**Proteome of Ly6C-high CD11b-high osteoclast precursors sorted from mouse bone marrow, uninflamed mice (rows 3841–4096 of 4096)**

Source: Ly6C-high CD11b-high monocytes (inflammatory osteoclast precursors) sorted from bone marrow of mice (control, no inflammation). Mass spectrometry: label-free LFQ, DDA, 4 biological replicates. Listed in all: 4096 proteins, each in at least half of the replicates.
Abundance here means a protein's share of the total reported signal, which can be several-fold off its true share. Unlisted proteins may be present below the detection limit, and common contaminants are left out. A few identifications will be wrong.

rank,gene name,protein name,share (ppm)
3841,Phactr4,Phosphatase and actin regulator 4,3.7
3842,Etnk1,Ethanolamine kinase 1,3.7
3843,Tmem209,Transmembrane protein 209,3.7
3844,Zyg11b,Protein zyg-11 homolog B,3.6
3845,Dad1,Dolichyl-diphosphooligosaccharide--protein glycosyltransferase subunit DAD1,3.6
3846,Scaf1,"Splicing factor, arginine/serine-rich 19",3.6
3847,Yars2,"Tyrosine--tRNA ligase, mitochondrial",3.6
3848,Wwp2,NEDD4-like E3 ubiquitin-protein ligase WWP2,3.6
3849,Chd8,Chromodomain-helicase-DNA-binding protein 8,3.6
3850,Heatr5a,HEAT repeat-containing protein 5A,3.6
3851,Txndc9,Thioredoxin domain-containing protein 9,3.6
3852,Commd8,COMM domain-containing protein 8,3.6
3853,Scpep1,Retinoid-inducible serine carboxypeptidase,3.5
3854,Ccnh,Cyclin-H,3.5
3855,Nfatc1,"Nuclear factor of activated T-cells, cytoplasmic 1",3.5
3856,Dnajc19,Mitochondrial import inner membrane translocase subunit TIM14,3.5
3857,Ubash3b,Ubiquitin-associated and SH3 domain-containing protein B,3.5
3858,Tbc1d8b,TBC1 domain family member 8B,3.5
3859,Slc38a10,Solute carrier family 38 member 10,3.5
3860,Cnot8,CCR4-NOT transcription complex subunit 8,3.5
3861,Med14,Mediator of RNA polymerase II transcription subunit 14,3.5
3862,Mrps28,Small ribosomal subunit protein bS1m,3.5
3863,Rnf31,E3 ubiquitin-protein ligase RNF31,3.5
3864,Dvl2,Segment polarity protein dishevelled homolog DVL-2,3.5
3865,Pcnt,Pericentrin,3.5
3866,Mrpl39,Large ribosomal subunit protein mL39,3.4
3867,Haspin,Serine/threonine-protein kinase haspin,3.4
3868,Zc3h14,Zinc finger CCCH domain-containing protein 14,3.4
3869,Renbp,N-acylglucosamine 2-epimerase,3.4
3870,Dennd1a,DENN domain-containing protein 1A,3.4
3871,Ergic2,Endoplasmic reticulum-Golgi intermediate compartment protein 2,3.4
3872,Mkln1,Muskelin,3.4
3873,Spty2d1,Protein SPT2 homolog,3.4
3874,Brd9,Bromodomain-containing protein 9,3.4
3875,Hira,Protein HIRA,3.4
3876,Akr1e2,"1,5-anhydro-D-fructose reductase",3.3
3877,Sigmar1,Sigma non-opioid intracellular receptor 1,3.3
3878,N4bp1,NEDD4-binding protein 1,3.3
3879,Ints11,Integrator complex subunit 11,3.3
3880,Ppfia1,Ppfia1 protein,3.3
3881,Ric8a,Chaperone Ric-8A,3.3
3882,Slc25a51,Mitochondrial nicotinamide adenine dinucleotide transporter SLC25A51,3.3
3883,Pxk,PX domain-containing protein kinase-like protein,3.3
3884,Gcat,"2-amino-3-ketobutyrate coenzyme A ligase, mitochondrial",3.3
3885,Serpina3k,Serine protease inhibitor A3K,3.3
3886,Khnyn,Protein KHNYN,3.3
3887,Zbtb7b,Zinc finger and BTB domain-containing protein 7B,3.2
3888,Fanci,Fanconi anemia group I protein homolog,3.2
3889,Q3U6N9,UPF0488 protein C8orf33 homolog,3.2
3890,Polr2d,DNA-directed RNA polymerase II subunit RPB4,3.2
3891,Hmg20a,High mobility group protein 20A,3.2
3892,Tor4a,Torsin-4A,3.2
3893,Irgm2,Immunity-related GTPase family M protein 2,3.2
3894,Abcf3,ATP-binding cassette sub-family F member 3,3.2
3895,Ccdc93,Coiled-coil domain-containing protein 93,3.2
3896,Kif13a,Kinesin-like protein KIF13A,3.1
3897,Phkb,Phosphorylase b kinase regulatory subunit beta,3.1
3898,Pno1,RNA-binding protein PNO1,3.1
3899,Smarcad1,SWI/SNF-related matrix-associated actin-dependent regulator of chromatin subfamily A containing DEAD/H box 1,3.1
3900,Prkag1,5'-AMP-activated protein kinase subunit gamma-1,3.1
3901,Ppp1r11,E3 ubiquitin-protein ligase PPP1R11,3.1
3902,Ubp1,Upstream-binding protein 1,3.1
3903,Arhgap27,Rho GTPase-activating protein 27,3.1
3904,Crat,Carnitine O-acetyltransferase,3.1
3905,Nop53,Ribosome biogenesis protein NOP53,3.1
3906,Tk1,"Thymidine kinase, cytosolic",3.1
3907,Eif4enif1,Eukaryotic translation initiation factor 4E transporter,3.1
3908,Tmem260,Protein O-mannosyl-transferase TMEM260,3.1
3909,Ttk,Dual specificity protein kinase TTK,3.1
3910,Ccs,Copper chaperone for superoxide dismutase,3.1
3911,Coq3,"Ubiquinone biosynthesis O-methyltransferase, mitochondrial",3.1
3912,Cdk12,Cyclin-dependent kinase 12,3
3913,Mrps31,Small ribosomal subunit protein mS31,3
3914,Slc29a3,Equilibrative nucleoside transporter 3,3
3915,Pwp1,Periodic tryptophan protein 1 homolog,3
3916,Ints10,Integrator complex subunit 10,3
3917,Esf1,ESF1 homolog,3
3918,Ciao3,Cytosolic iron-sulfur assembly component 3,3
3919,Clp1,Polyribonucleotide 5'-hydroxyl-kinase Clp1,3
3920,Arid4a,AT-rich interactive domain-containing protein 4A,3
3921,Cnnm4,Metal transporter CNNM4,2.9
3922,Sumf1,Formylglycine-generating enzyme,2.9
3923,Sh3glb2,Endophilin-B2,2.9
3924,Txlng,Gamma-taxilin,2.9
3925,Prorsd1,Prolyl-tRNA synthetase associated domain-containing protein 1,2.9
3926,Ttc9c,Tetratricopeptide repeat protein 9C,2.9
3927,Slc7a1,High affinity cationic amino acid transporter 1,2.9
3928,Dlgap5,Disks large-associated protein 5,2.9
3929,Rbm19,Probable RNA-binding protein 19,2.9
3930,Slc2a6,"Solute carrier family 2, facilitated glucose transporter member 6",2.9
3931,Alkbh3,Alpha-ketoglutarate-dependent dioxygenase alkB homolog 3,2.9
3932,Cebpd,CCAAT/enhancer-binding protein delta,2.8
3933,Inpp1,Inositol polyphosphate 1-phosphatase,2.8
3934,Bnip1,Vesicle transport protein SEC20,2.8
3935,Rmc1,Regulator of MON1-CCZ1 complex,2.8
3936,Ensa,Alpha-endosulfine,2.8
3937,Dlgap4,Disks large-associated protein 4,2.8
3938,Agpat1,1-acyl-sn-glycerol-3-phosphate acyltransferase alpha,2.8
3939,Actr8,Actin-related protein 8,2.7
3940,Tsr2,Pre-rRNA-processing protein TSR2 homolog,2.7
3941,Mrps16,Small ribosomal subunit protein bS16m,2.7
3942,Trappc2l,Trafficking protein particle complex subunit 2-like protein,2.7
3943,Cutc,Copper homeostasis protein cutC homolog,2.7
3944,Dnajc17,DnaJ homolog subfamily C member 17,2.7
3945,Aar2,Protein AAR2 homolog,2.7
3946,Zswim8,Zinc finger SWIM domain-containing protein 8,2.7
3947,Adcy7,Adenylate cyclase type 7,2.7
3948,Hectd4,HECT domain E3 ubiquitin protein ligase 4,2.7
3949,Txnip,Thioredoxin-interacting protein,2.7
3950,Hddc2,5'-deoxynucleotidase HDDC2,2.7
3951,Gorasp1,Golgi reassembly-stacking protein 1,2.7
3952,Slc25a22,Mitochondrial glutamate carrier 1,2.6
3953,Khdc4,KH homology domain-containing protein 4,2.6
3954,Mtx2,Metaxin-2,2.6
3955,Cdan1,Codanin-1,2.6
3956,Cdkal1,Threonylcarbamoyladenosine tRNA methylthiotransferase,2.6
3957,Znrf2,E3 ubiquitin-protein ligase ZNRF2,2.6
3958,Cog6,Conserved oligomeric Golgi complex subunit 6,2.6
3959,Rars2,"Probable arginine--tRNA ligase, mitochondrial",2.6
3960,Nfkb2,Nuclear factor NF-kappa-B p100 subunit,2.6
3961,Fundc1,FUN14 domain-containing protein 1,2.5
3962,Cfap36,Cilia- and flagella-associated protein 36,2.5
3963,Thada,tRNA (32-2'-O)-methyltransferase regulator THADA,2.5
3964,Nom1,Nucleolar MIF4G domain-containing protein 1,2.5
3965,Exoc3,Exocyst complex component 3,2.5
3966,Paxip1,PAX-interacting protein 1,2.5
3967,Rpp25l,Ribonuclease P protein subunit p25-like protein,2.5
3968,Mettl3,N(6)-adenosine-methyltransferase catalytic subunit METTL3,2.5
3969,Rsrp1,Arginine/serine-rich protein 1,2.5
3970,Tbc1d9b,TBC1 domain family member 9B,2.4
3971,Trmt1,tRNA (guanine(26)-N(2))-dimethyltransferase,2.4
3972,Cblb,E3 ubiquitin-protein ligase CBL-B,2.4
3973,Med24,Mediator of RNA polymerase II transcription subunit 24,2.4
3974,Commd10,COMM domain-containing protein 10,2.4
3975,Ptpmt1,Phosphatidylglycerophosphatase and protein-tyrosine phosphatase 1,2.4
3976,Arhgap31,Rho GTPase-activating protein 31,2.4
3977,Hars2,"Histidine--tRNA ligase, mitochondrial",2.3
3978,Praf2,PRA1 family protein 2,2.3
3979,Agpat5,1-acyl-sn-glycerol-3-phosphate acyltransferase epsilon,2.3
3980,Snx10,Sorting nexin-10,2.3
3981,Rbm34,RNA-binding protein 34,2.3
3982,Mrpl30,Large ribosomal subunit protein uL30m,2.3
3983,Nle1,Notchless protein homolog 1,2.3
3984,Cog7,Conserved oligomeric Golgi complex subunit 7,2.3
3985,Wdr55,WD repeat-containing protein 55,2.2
3986,Rapgef6,Rap guanine nucleotide exchange factor (GEF) 6,2.2
3987,Ccnl2,Cyclin-L2,2.2
3988,Pdp1,"[Pyruvate dehydrogenase [acetyl-transferring]]-phosphatase 1, mitochondrial",2.2
3989,Eif2ak3,Eukaryotic translation initiation factor 2-alpha kinase 3,2.2
3990,Nelfe,Negative elongation factor E,2.2
3991,Tent2,Poly(A) RNA polymerase GLD2,2.2
3992,Q8C708,Transmembrane protein C16orf54 homolog,2.2
3993,Cdc42ep3,Cdc42 effector protein 3,2.2
3994,Zwilch,Protein zwilch homolog,2.1
3995,Ddx10,Probable ATP-dependent RNA helicase DDX10,2.1
3996,Fam98c,"Family with sequence similarity 98, member C",2.1
3997,Nsmaf,Protein FAN,2.1
3998,Coq7,"NADPH-dependent 3-demethoxyubiquinone 3-hydroxylase, mitochondrial",2.1
3999,Rrp1,Ribosomal RNA processing protein 1 homolog A,2.1
4000,Chuk,Inhibitor of nuclear factor kappa-B kinase subunit alpha,2.1
4001,Taf6l,TAF6-like RNA polymerase II p300/CBP-associated factor-associated factor 65 kDa subunit 6L,2.1
4002,Tbc1d2b,TBC1 domain family member 2B,2.1
4003,Noc3l,Nucleolar complex protein 3 homolog,2
4004,Rgs3,Regulator of G-protein signaling 3,2
4005,Sntb1,Beta-1-syntrophin,2
4006,Ifrd2,Interferon-related developmental regulator 2,2
4007,Ttc27,Tetratricopeptide repeat protein 27,2
4008,Tlk1,Serine/threonine-protein kinase tousled-like 1,2
4009,Dop1b,Protein DOP1B,2
4010,Mfn1,Mitofusin-1,1.9
4011,Dock5,Dedicator of cytokinesis protein 5,1.9
4012,Mtmr1,Phosphatidylinositol-3-phosphate phosphatase MTMR1,1.9
4013,Erlec1,Endoplasmic reticulum lectin 1,1.9
4014,Pgs1,"CDP-diacylglycerol--glycerol-3-phosphate 3-phosphatidyltransferase, mitochondrial",1.9
4015,Sik3,Serine/threonine-protein kinase SIK3,1.9
4016,Dgkg,Diacylglycerol kinase gamma,1.9
4017,Mrpl49,Large ribosomal subunit protein mL49,1.9
4018,Bpnt2,"Golgi-resident adenosine 3',5'-bisphosphate 3'-phosphatase",1.9
4019,Ap4s1,AP-4 complex subunit sigma-1,1.8
4020,Poglut2,Protein O-glucosyltransferase 2,1.8
4021,Bad,Bcl2-associated agonist of cell death,1.8
4022,Mettl2,tRNA N(3)-cytidine methyltransferase METTL2,1.8
4023,Samd1,Sterile alpha motif domain-containing protein 1,1.8
4024,Recql,ATP-dependent DNA helicase Q1,1.8
4025,Spen,Msx2-interacting protein,1.8
4026,Vps50,Syndetin,1.8
4027,Gemin2,Gem-associated protein 2,1.8
4028,Suv39h1,Histone-lysine N-methyltransferase SUV39H1,1.8
4029,Trappc6b,Trafficking protein particle complex subunit 6B,1.7
4030,Tmem87a,Transmembrane protein 87A,1.7
4031,Casp2,Caspase-2,1.7
4032,Mrps15,Small ribosomal subunit protein uS15m,1.7
4033,Sh2d3c,SH2 domain-containing protein 3C,1.7
4034,Ppt2,Lysosomal thioesterase PPT2,1.7
4035,Focad,Focadhesin,1.7
4036,Trabd,TraB domain-containing protein,1.6
4037,Dis3l2,DIS3-like exonuclease 2,1.6
4038,Acot11,Acyl-coenzyme A thioesterase 11,1.6
4039,Gdap2,Ganglioside-induced differentiation-associated protein 2,1.6
4040,Dph2,2-(3-amino-3-carboxypropyl)histidine synthase subunit 2,1.6
4041,Ap5b1,AP-5 complex subunit beta-1,1.6
4042,Ubn2,Ubinuclein-2,1.5
4043,Man2a2,Alpha-mannosidase 2x,1.5
4044,Eef1akmt1,EEF1A lysine methyltransferase 1,1.5
4045,Fbxo7,F-box only protein 7,1.5
4046,Dars2,"Aspartate--tRNA ligase, mitochondrial",1.5
4047,Bcl2,Apoptosis regulator Bcl-2,1.5
4048,Rasa1,Ras GTPase-activating protein 1,1.5
4049,Nrbf2,Nuclear receptor-binding factor 2,1.5
4050,Aebp2,Zinc finger protein AEBP2,1.4
4051,Pofut2,GDP-fucose protein O-fucosyltransferase 2,1.4
4052,Ankzf1,tRNA endonuclease ANKZF1,1.4
4053,Cdc123,Translation initiation factor eIF2 assembly protein,1.4
4054,Yeats2,YEATS domain-containing protein 2,1.4
4055,Eya3,Protein phosphatase EYA3,1.3
4056,Foxred2,FAD-dependent oxidoreductase domain-containing protein 2,1.3
4057,Flad1,FAD synthase,1.3
4058,Jmjd6,Bifunctional arginine demethylase and lysyl-hydroxylase JMJD6,1.2
4059,Gna15,Guanine nucleotide-binding protein subunit alpha-15,1.2
4060,Fndc3b,Fibronectin type III domain-containing protein 3B,1.2
4061,Dnase1l1,Deoxyribonuclease-1-like 1,1.2
4062,Akt1s1,Proline-rich AKT1 substrate 1,1.2
4063,Sos1,Son of sevenless homolog 1,1.2
4064,Polr1e,DNA-directed RNA polymerase I subunit RPA49,1.2
4065,Ttc4,Tetratricopeptide repeat protein 4,1.1
4066,Acad10,Acyl-CoA dehydrogenase family member 10,1.1
4067,Gnl1,Guanine nucleotide-binding protein-like 1,1.1
4068,Pask,PAS domain-containing serine/threonine-protein kinase,1.1
4069,Xpo6,Exportin-6,1.1
4070,Atp6v0a2,V-type proton ATPase 116 kDa subunit a 2,1.1
4071,Cdc45,Cell division control protein 45 homolog,1.1
4072,Slc12a6,Solute carrier family 12 member 6,1
4073,Meak7,MTOR-associated protein MEAK7,1
4074,Ncdn,Neurochondrin,0.96
4075,Prkab1,5'-AMP-activated protein kinase subunit beta-1,0.95
4076,Dnaaf5,Dynein axonemal assembly factor 5,0.93
4077,Mon1b,Vacuolar fusion protein MON1 homolog B,0.93
4078,Qrsl1,"Glutamyl-tRNA(Gln) amidotransferase subunit A, mitochondrial",0.92
4079,Wdr81,WD repeat-containing protein 81,0.88
4080,Polr3a,DNA-directed RNA polymerase,0.84
4081,Cenpt,Centromere protein T,0.83
4082,Dicer1,Endoribonuclease Dicer,0.83
4083,Pias4,E3 SUMO-protein ligase PIAS4,0.82
4084,Stx18,Syntaxin-18,0.74
4085,Wrn,Bifunctional 3'-5' exonuclease/ATP-dependent helicase WRN,0.73
4086,Acer3,Alkaline ceramidase 3,0.68
4087,Slc29a1,Equilibrative nucleoside transporter 1,0.68
4088,Mtnd5,NADH-ubiquinone oxidoreductase chain 5,0.68
4089,Mad2l1bp,MAD2L1-binding protein,0.67
4090,Orc2,Origin recognition complex subunit 2,0.65
4091,Engase,Cytosolic endo-beta-N-acetylglucosaminidase,0.63
4092,Map3k4,Mitogen-activated protein kinase kinase kinase 4,0.6
4093,Ddx11,ATP-dependent DNA helicase DDX11,0.55
4094,Arid1b,AT-rich interactive domain-containing protein 1B,0.47
4095,Bscl2,Seipin,0.33
4096,E2f2,Transcription factor E2F2,0.29